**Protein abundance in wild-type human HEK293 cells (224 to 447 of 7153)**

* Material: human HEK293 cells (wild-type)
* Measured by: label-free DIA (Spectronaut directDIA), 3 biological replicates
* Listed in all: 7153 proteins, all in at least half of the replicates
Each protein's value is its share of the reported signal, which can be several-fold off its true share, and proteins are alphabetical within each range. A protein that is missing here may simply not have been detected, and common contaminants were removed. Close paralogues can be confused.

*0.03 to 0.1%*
* ACAT1
* ACLY
* ACO2
* ACP1
* ADNP
* AHSA1
* AIFM1
* AK2
* ANP32A
* ANXA5
* APRT
* ARF1
* ARHGDIA
* ATAD3A
* ATP1A3
* ATP1B3
* ATP2A2
* ATP5F1C
* ATP5F1D
* ATP5ME
* ATP5PO
* BASP1
* BCAP31
* BCLAF1
* CALM1/CALM2/CALM3
* CALU
* CAPZA1
* CBR1
* CBX3
* CCT3
* CCT4
* CCT5
* COX4I1
* COX7A2
* COX7C
* CSE1L
* CTSD
* CYB5B
* CYCS
* DBN1
* DCTN1
* DDOST
* DDX3X
* DEK
* DLD
* ECH1
* EIF3B
* EIF3G
* EIF4A3
* EIF4H
* EIF6
* EMD
* EPB41L2
* ERP29
* ETFA
* EWSR1
* EZR
* FAU
* FKBP1A
* FKBP4
* FLNB
* FUBP1
* G3BP2
* GDI2
* GLRX3
* GLUD1
* H2AC21
* HACD3
* HADHB
* HINT1
* HIP1R
* HM13
* HMGA1
* HMGB1
* HMGB3
* HNRNPA0
* HNRNPF
* HNRNPH3
* HPRT1
* HSD17B10
* HSPA4
* IARS1
* IDH3A
* IGF2BP1
* IMPDH2
* KHDRBS1
* KPNA2
* KRT8
* LBR
* LMAN2
* LMNA
* LMNB2
* LSM3
* MAPRE1
* MARCKS
* MARS1
* MCM3
* MDN1
* MKI67
* MMUT
* MTHFD1
* MTHFD2
* MYBBP1A
* MYH10
* MYL12B/MYL12A
* MYL6
* NACA
* NAP1L1
* NAP1L4
* NOLC1
* NOP2
* NOP56
* NPM3
* NUDC
* OAT
* PABPN1
* PAICS
* PDCD5
* PDHA1
* PDHB
* PDIA4
* PEBP1
* PGD
* PLD3
* PLS3
* POLB
* PPA1
* PPIB
* PPP1CA
* PPP1CC
* PPP2R1A
* PRKDC
* PSMA1
* PSMA5
* PSMA7
* PTBP1
* PTGES3
* RAB5C
* RAB7A
* RACK1
* RAD1
* RAP1B
* RBBP4
* RBM14
* RBM39
* RBM8A
* RCC1
* RCC2
* RCN2
* RNPS1
* RPL11
* RPL13A
* RPL18
* RPL19
* RPL23
* RPL23A
* RPL24
* RPL29
* RPL35
* RPL5
* RPL8
* RPL9
* RPLP1
* RPN1
* RPS10
* RPS13
* RPS2
* RPS27
* RPS5
* RPS6
* RPS7
* RSL1D1
* RTN4
* RUVBL1
* RUVBL2
* SAFB
* SAFB2
* SARNP
* SDHB
* SERBP1
* SF3B1
* SF3B2
* SFXN1
* SLC25A11
* SLC3A2
* SLIRP
* SNRPA
* SNRPE
* SOD2
* SPTAN1
* SRM
* SRRM2
* SRSF2
* SSB
* SSBP1
* SSR1
* SSRP1
* SUPT16H
* TAGLN2
* TBCA
* TBCB
* TCP1
* TFAM
* THRAP3
* TIMM13
* TIMM50
* TKT
* TMSB4X
* TMX1
* TOMM20
* TOP1
* TOP2A
* TPM3
* TPM4
* TRA2B
* TXNDC5
* U2AF1
* U2AF2
* UBE2N
* UCHL1
* UQCRFS1
* XRCC5
* YWHAH
* ZNF746